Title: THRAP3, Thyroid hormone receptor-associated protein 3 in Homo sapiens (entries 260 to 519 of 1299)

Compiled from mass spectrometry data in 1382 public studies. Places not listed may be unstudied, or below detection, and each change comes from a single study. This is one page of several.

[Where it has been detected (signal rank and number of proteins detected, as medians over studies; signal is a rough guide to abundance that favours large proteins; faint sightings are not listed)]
  THP-1 cells (Homo sapiens with Mycobacterium marinum); rank 460 of 3100 (1 study)
  K562 cells; rank 640 of 5900 (23 studies, middle half 570 to 920)
  NT2-D1 cells; rank 580 of 4800 (1 study)
  cervical squamous cell carcinoma cells; rank 670 of 6300 (1 study)
  SW48 cells; rank 490 of 3400 (1 study)
  Ewing sarcoma cells; rank 720 of 7300 (1 study)
  MIA PaCa-2 cells; rank 600 of 5100 (13 studies, middle half 520 to 760)
  LUHMES cells; rank 580 of 4700 (2 studies, 560 to 600)
  ovarian tumor; rank 720 of 7300 (3 studies, 620 to 1300)
  HEK293T cells; rank 590 of 4900 (49 studies, middle half 320 to 890)
  medulloblastoma tumor; rank 770 of 8300 (1 study)
  A-498 cells; rank 620 of 5300 (2 studies, 390 to 850)
  MFM223 and MDA-MB-231 cells; rank 710 of 6900 (1 study)
  LPS141 cells; rank 690 of 6600 (1 study)
  bone marrow-derived mesenchymal stromal cells; rank 220 of 650 (1 study)
  NT2 cells; rank 670 of 6100 (2 studies, 430 to 910)
  HBEC3-KT cells; rank 580 of 4600 (1 study)
  iPS cells; rank 500 of 3400 (5 studies, 330 to 720)
  HMC3 cells; rank 780 of 8100 (2 studies, 220 to 1300)
  NCI-H929 cells; rank 800 of 8500 (1 study)
  Calu-3 cells; rank 750 of 7400 (2 studies, 620 to 870)
  bronchial epithelial cells (Homo sapiens with Severe acute respiratory syndrome coronavirus 2); rank 630 of 5400 (1 study)
  HepG2 cells; rank 660 of 5800 (21 studies, middle half 450 to 930)
  A549 cells (Homo sapiens with Influenza A virus); rank 730 of 7100 (4 studies, 210 to 1200)
  RC-K8 cells; rank 770 of 7800 (1 study)
  MV4-11 cells; rank 700 of 6300 (6 studies, 320 to 1700)
  prostate cancer organoids; rank 740 of 7100 (1 study)
  imBMEP-A cells; rank 520 of 3500 (1 study)
  NCM460 cells; rank 320 of 1300 (1 study)
  OPM-2 cells; rank 800 of 8100 (1 study)
  A549-ACE2 cells (Homo sapiens with Severe acute respiratory syndrome coronavirus 2); rank 670 of 5700 (3 studies, 270 to 830)
  epidermis; rank 420 of 2300 (3 studies, 190 to 1200)
  OVCAR-8 cells; rank 690 of 6000 (3 studies, 430 to 820)
  HEL cells; rank 660 of 5500 (1 study)
  epidermal keratinocytes; rank 520 of 3400 (2 studies, 430 to 600)
  H4 cells; rank 640 of 5100 (1 study)
  HD-MB03 cells; rank 590 of 4300 (2 studies, 450 to 720)
  low-grade serous ovarian carcinoma cell lines; rank 660 of 5500 (1 study)
  iPSC-derived cardiomyocyte differentiation culture; rank 590 of 4400 (1 study)
  induced regulatory T cells; rank 530 of 3500 (1 study)
  LOUCY cells; rank 540 of 3600 (1 study)
  PSN1 cells; rank 850 of 8900 (1 study)
  Burkitt lymphoma tumor; rank 630 of 4900 (1 study)
  choroid plexus organoids; rank 720 of 6300 (1 study)
  THP-1 cells; rank 600 of 4400 (20 studies, middle half 420 to 780)
  SiHa cells (Homo sapiens with Human papillomavirus type 16); rank 570 of 3900 (1 study)
  hCMEC/D3 cells; rank 670 of 5500 (2 studies, 450 to 890)
  colorectal cancer organoids; rank 720 of 6200 (3 studies, 540 to 980)
  ovarian carcinoma; rank 600 of 4400 (1 study)
  SK-MEL-2 cells; rank 740 of 6600 (1 study)
  brainstem organoids; rank 500 of 3000 (1 study)
  A549-ACE2 cells (Homo sapiens with Severe acute respiratory syndrome-related coronavirus); rank 690 of 5700 (1 study)
  Calu-3 cells (Homo sapiens with Severe acute respiratory syndrome coronavirus 2); rank 790 of 7400 (4 studies, 400 to 930)
  bone marrow; rank 570 of 3800 (2 studies, 520 to 620)
  MRC-5 cells; rank 630 of 4700 (2 studies, 380 to 880)
  mobilized peripheral blood CD34+ cells; rank 840 of 8300 (1 study)
  CaOV3 cells; rank 650 of 5000 (1 study)
  SK-MEL-147 cells; rank 820 of 8000 (1 study)
  SeAx cells; rank 540 of 3500 (1 study)
  NCI-H1975 cells; rank 690 of 5500 (2 studies, 550 to 820)
  PC-3 cells; rank 670 of 5200 (9 studies, middle half 590 to 1600)
  PEER cells; rank 540 of 3400 (1 study)
  embryo; rank 320 of 1200 (1 study)
  A549-ACE2 cells; rank 700 of 5700 (3 studies, 250 to 810)
  AMO-1 cells; rank 580 of 3900 (2 studies, 550 to 620)
  BJ-5ta cells; rank 750 of 6400 (1 study)
  MDA-MB-231 cells; rank 600 of 4200 (39 studies, middle half 420 to 800)
  HEK293T cells (Homo sapiens with Human immunodeficiency virus 2); rank 270 of 820 (1 study)
  Panc-1 cells; rank 700 of 5600 (8 studies, middle half 590 to 880)
  fibroblasts; rank 710 of 5700 (6 studies, 420 to 1200)
  naive B cells; rank 540 of 3300 (2 studies, 430 to 650)
  regulatory T cells; rank 520 of 3100 (1 study)
  prostate cancer cells; rank 630 of 4500 (4 studies, 370 to 790)
  pancreatic islets; rank 640 of 4700 (3 studies, 340 to 1800)
  RD cells; rank 830 of 7700 (2 studies, 660 to 1000)
  MDA-MB-436 cells; rank 380 of 1600 (1 study)
  CD4+CCR6+ T cells; rank 670 of 5000 (1 study)
  activated CD4+ T cells; rank 560 of 3400 (1 study)
  leukemic stem/progenitor cells; rank 840 of 7800 (1 study)
  Caco-2 cells (Homo sapiens with Severe acute respiratory syndrome coronavirus 2); rank 670 of 5100 (4 studies, 420 to 960)
  ARPE-19 cells; rank 770 of 6600 (2 studies, 250 to 1300)
  A549 cells; rank 750 of 6200 (32 studies, middle half 480 to 990)
  CCRF-CEM cells; rank 570 of 3600 (1 study)
  SW620 cells; rank 680 of 5000 (6 studies, 440 to 940)
  SK-MEL-239 cells; rank 650 of 4700 (1 study)
  trophectoderm-like cells; rank 890 of 8600 (1 study)
  cortical organoids; rank 660 of 4800 (5 studies, 380 to 1400)
  urothelial tumor cells; rank 580 of 3700 (1 study)
  tumor pericytes; rank 720 of 5600 (1 study)
  OVCAR-3 cells; rank 820 of 7300 (3 studies, 340 to 1100)
  conventional CD4+ T cells; rank 530 of 3000 (1 study)
  neural retina; rank 280 of 810 (1 study)
  BT40 cells; rank 660 of 4600 (1 study)
  CD34+ bone marrow cells; rank 620 of 4100 (1 study)
  A549 cells (Homo sapiens with Influenza B virus); rank 710 of 5300 (1 study)
  A1847 cells; rank 650 of 4400 (1 study)
  D283 Med cells; rank 960 of 9600 (1 study)
  glioblastoma stem cells; rank 530 of 2900 (2 studies, 390 to 670)
  IMR-32 cells; rank 550 of 3200 (1 study)
  NIH:OVCAR-3 cells; rank 690 of 4900 (1 study)
  hTERT RPE-1 cells; rank 830 of 7100 (3 studies, 420 to 990)
  SCC-25 cells; rank 560 of 3300 (1 study)
  mesangial cells; rank 820 of 6800 (1 study)
  midbrain organoids; rank 660 of 4400 (2 studies, 610 to 700)
  HT-29 cells; rank 840 of 7100 (6 studies, 140 to 1300)
  dermal lymphatic endothelial cells; rank 690 of 4600 (1 study)
  Huh7 xenograft tumor (Homo sapiens with Mus musculus); rank 670 of 4400 (1 study)
  RT-112 cells; rank 510 of 2600 (2 studies, 440 to 580)
  placental villi; rank 580 of 3200 (1 study)
  WM239A cells; rank 860 of 7200 (1 study)
  aortic smooth muscle cells; rank 740 of 5300 (1 study)
  MOLT-16 cells; rank 600 of 3400 (1 study)
  iPSC-derived astrocytes; rank 850 of 6800 (4 studies, 680 to 1500)
  SGBS preadipocytes; rank 530 of 2600 (1 study)
  prostate tumor orthograft (Homo sapiens with Mus musculus); rank 560 of 3000 (1 study)
  cancer cell lines; rank 860 of 6900 (2 studies, 270 to 1500)
  A431 cells; rank 920 of 7900 (3 studies, 700 to 1300)
  THP-1 macrophages (Homo sapiens with Vaccinia virus); rank 880 of 7200 (1 study)
  ChiPS4 cells; rank 640 of 3900 (1 study)
  T cells; rank 650 of 3900 (6 studies, 59 to 1100)
  CuFi-5 cells; rank 630 of 3700 (1 study)
  differentiated neural progenitor cells; rank 800 of 5900 (1 study)
  SW1990 cells; rank 870 of 7000 (1 study)
  KCNR cells; rank 980 of 8700 (1 study)
  Ishikawa cells; rank 770 of 5400 (2 studies, 230 to 1300)
  skull bone marrow; rank 690 of 4300 (1 study)
  testis; rank 650 of 3900 (2 studies, 360 to 950)
  ES-2 cells; rank 730 of 4800 (1 study)
  nasal epithelium ALI culture; rank 690 of 4300 (1 study)
  NB1 cells; rank 970 of 8300 (2 studies, 820 to 1100)
  A375R cells; rank 800 of 5600 (1 study)
  CD3+ T cells; rank 590 of 3100 (1 study)
  THP-1 macrophages; rank 730 of 4800 (9 studies, middle half 520 to 1000)
  H1792 cells; rank 570 of 2900 (1 study)
  HCT-15 cells; rank 820 of 5900 (2 studies, 760 to 880)
  HPB-ALL cells; rank 610 of 3200 (1 study)
  PC-3 and PC-3M cells; rank 550 of 2600 (1 study)
  cerebral organoids; rank 790 of 5400 (9 studies, middle half 500 to 850)
  HUVEC-CS cells; rank 830 of 5900 (1 study)
  limbal epithelial stem cells; rank 690 of 4100 (1 study)
  H1688 cells; rank 500 of 2200 (1 study)
  Mast97 cells; rank 1000 of 8700 (1 study)
  UM-UC-3 cells; rank 700 of 4100 (2 studies, 690 to 710)
  U-87 MG cells; rank 780 of 5200 (4 studies, 520 to 1000)
  MAST109 cells; rank 1000 of 8700 (1 study)
  NCI-H23 cells; rank 800 of 5400 (2 studies, 520 to 1100)
  low-grade serous ovarian cancer cells; rank 640 of 3400 (1 study)
  RPTEC/TERT1 cells; rank 630 of 3300 (2 studies, 610 to 650)
  nasal epithelium ALI culture (Homo sapiens with Severe acute respiratory syndrome coronavirus 2); rank 720 of 4300 (1 study)
  kidney organoids; rank 680 of 3800 (2 studies, 680 to 690)
  2102Ep cells; rank 620 of 3200 (1 study)
  Ramos cells; rank 740 of 4500 (5 studies, 530 to 1600)
  pelvis bone marrow; rank 820 of 5500 (1 study)
  bone marrow leukemic blasts; rank 520 of 2200 (1 study)
  iPSC-derived cortical neurons; rank 820 of 5500 (2 studies, 600 to 1000)
  N/TERT keratinocytes; rank 760 of 4700 (1 study)
  HMy2.C1R cells; rank 980 of 7700 (1 study)
  H441 cells; rank 970 of 7600 (3 studies, 260 to 1200)
  SW1710 cells; rank 560 of 2500 (1 study)
  glioblastoma cells; rank 900 of 6400 (5 studies, 420 to 2100)
  OECM-1 cells; rank 920 of 6700 (1 study)
  OCI cells; rank 610 of 2900 (1 study)
  head and neck squamous cell carcinoma tumor; rank 1100 of 9200 (1 study)
  LNCaP-abl cells; rank 490 of 1900 (1 study)
  bronchoalveolar lavage fluid; rank 780 of 4600 (1 study)
  endothelial cells; rank 750 of 4300 (1 study)
  mammary epithelial and breast cancer cell lines; rank 750 of 4300 (1 study)
  HFF-1 cells (Homo sapiens with Human betaherpesvirus 5); rank 820 of 5100 (1 study)
  peripheral blood leukemia cells; rank 860 of 5600 (3 studies, 650 to 930)
  iPSC-derived cardiomyocytes; rank 780 of 4600 (8 studies, middle half 490 to 1400)
  pancreatic stroma; rank 850 of 5300 (1 study)
  KM12C cells; rank 960 of 6800 (1 study)
  uterine fluid; rank 570 of 2400 (1 study)
  colorectal adenoma; rank 850 of 5200 (2 studies, 560 to 1100)
  DU145 cells; rank 930 of 6200 (2 studies, 880 to 970)
  JHOC-5 cells; rank 980 of 6900 (2 studies, 880 to 1100)
  A549 cells (Homo sapiens with Severe acute respiratory syndrome coronavirus 2); rank 750 of 4100 (4 studies, 260 to 990)
  U251 cells; rank 880 of 5400 (3 studies, 470 to 1100)
  NCI-H292 cells; rank 920 of 6000 (1 study)
  Capan-2 cells; rank 590 of 2400 (3 studies, 540 to 660)
  KURAMOCHI cells; rank 850 of 5100 (1 study)
  HK-2 cells; rank 820 of 4600 (2 studies, 500 to 1100)
  bone marrow plasma cells; rank 850 of 4900 (2 studies, 510 to 1200)
  oral squamous cell carcinoma; rank 820 of 4600 (1 study)
  brain endothelial cells; rank 1100 of 8500 (1 study)
  placental villi (Homo sapiens with Zika virus); rank 690 of 3200 (1 study)
  skin tumor; rank 980 of 6500 (1 study)
  HPDE cells; rank 610 of 2500 (1 study)
  HepAD38 cells; rank 810 of 4400 (1 study)
  nasal mucosa; rank 770 of 4000 (1 study)
  bone marrow mesenchymal stem cells; rank 910 of 5500 (2 studies, 320 to 1500)
  RERF-LC-KJ cells; rank 700 of 3300 (1 study)
  MCF-7 cells; rank 840 of 4600 (32 studies, middle half 550 to 1100)
  H1299 cells; rank 1100 of 7300 (3 studies, 860 to 1700)
  internal thoracic artery endothelial cells; rank 680 of 3000 (1 study)
  trophoblast stem cells; rank 890 of 5200 (2 studies, 830 to 950)
  liver spheroids; rank 960 of 5900 (1 study)
  LN-229 cells; rank 550 of 2000 (2 studies, 360 to 740)
  ACHN cells; rank 730 of 3400 (1 study)
  LS174T cells; rank 860 of 4700 (2 studies, 550 to 1200)
  low-density neutrophils; rank 710 of 3200 (1 study)
  mesenchymal stem cells; rank 870 of 4800 (4 studies, 240 to 1600)
  T24 cells; rank 830 of 4400 (4 studies, 450 to 1200)
  aortic endothelial cells; rank 980 of 6100 (2 studies, 740 to 1200)
  SCC61 cells; rank 720 of 3300 (1 study)
  kidney endothelial cells; rank 1200 of 8500 (1 study)
  WaGa cells (Homo sapiens with Merkel cell polyomavirus); rank 810 of 4200 (1 study)
  Huh1 cells; rank 960 of 5900 (2 studies, 770 to 1200)
  meibomian gland carcinoma cells; rank 780 of 3800 (1 study)
  NCI-H838 cells; rank 710 of 3100 (1 study)
  HEK293T cells (Homo sapiens with Severe acute respiratory syndrome coronavirus 2); rank 920 of 5200 (1 study)
  induced neurons; rank 980 of 5900 (5 studies, 360 to 1300)
  kidney tubulointerstitium; rank 1100 of 6800 (1 study)
  umbilical vein endothelial cells; rank 820 of 4100 (6 studies, 460 to 1900)
  RPE1 cells; rank 710 of 3000 (5 studies, 540 to 1000)
  AsPC-1 cells; rank 810 of 4000 (3 studies, 750 to 1300)
  HGEK-16 gingival keratinocytes; rank 720 of 3100 (1 study)
  synovial fibroblasts; rank 820 of 4100 (2 studies, 380 to 1300)
  CD4+ CAR-T cells; rank 920 of 5100 (1 study)
  luminal progenitor cells; rank 990 of 5800 (1 study)
  SK-HEP-1 cells; rank 790 of 3600 (1 study)
  bronchial epithelial cells; rank 790 of 3700 (3 studies, 580 to 850)
  OVSAHO cells; rank 920 of 5000 (1 study)
  lung endothelial cells; rank 1200 of 8500 (1 study)
  ECRF24 cells; rank 760 of 3300 (1 study)
  olfactory neuroepithelial cells; rank 710 of 2900 (1 study)
  BPH1 cells; rank 520 of 1600 (1 study)
  articular chondrocytes; rank 1100 of 7200 (1 study)
  SW1463 cells; rank 1200 of 8600 (1 study)
  BE(2)-C cells; rank 980 of 5400 (2 studies, 840 to 1100)
  786-O cells; rank 620 of 2200 (1 study)
  NCI-H2030 cells; rank 1000 of 5600 (2 studies, 960 to 1100)
  H1944 cells; rank 690 of 2700 (1 study)
  KM12SM cells; rank 1100 of 6700 (1 study)
  skin-derived mast cells; rank 860 of 4100 (1 study)
  HUVEC; rank 1100 of 6300 (6 studies, 740 to 1900)
  endothelial colony forming cells; rank 1200 of 8300 (1 study)
  MKL-1 cells (Homo sapiens with Merkel cell polyomavirus); rank 850 of 3900 (1 study)
  AGS cells; rank 980 of 5300 (3 studies, 570 to 1200)
  chorionic villus; rank 350 of 680 (1 study)
  NCI-H660 cells; rank 1300 of 9500 (1 study)
  WPMY-1 cells; rank 750 of 3100 (1 study)
  UMRC-2 cells; rank 670 of 2400 (1 study)
  HFF-1 cells (Homo sapiens with Monkeypox virus); rank 750 of 3000 (1 study)
  differentiated neurons; rank 780 of 3200 (1 study)
  tonsil; rank 970 of 5000 (1 study)
  LS1034 cells; rank 1200 of 7900 (1 study)
  C3A cells; rank 810 of 3400 (1 study)
  HPAF-II cells; rank 720 of 2700 (3 studies, 660 to 800)
  CD8+ T cell clones; rank 740 of 2800 (1 study)
  cholangiocytes; rank 1200 of 7500 (1 study)
  granulosa cells; rank 880 of 4000 (4 studies, 700 to 1600)
  C1R cells; rank 660 of 2200 (1 study)
  melanoma; rank 1200 of 7300 (3 studies, 1100 to 2900)
  cardiac endothelial cells; rank 1300 of 8400 (1 study)
  lung adenocarcinoma cells; rank 1200 of 7100 (2 studies, 230 to 2100)
  SUIT-2 cells; rank 670 of 2300 (2 studies, 620 to 710)
  brain organoids (Homo sapiens with Oropouche virus); rank 1000 of 5200 (1 study)
  maternal-fetal contact region; rank 490 of 1200 (1 study)
  SUP-T1 cells; rank 730 of 2700 (2 studies, 670 to 790)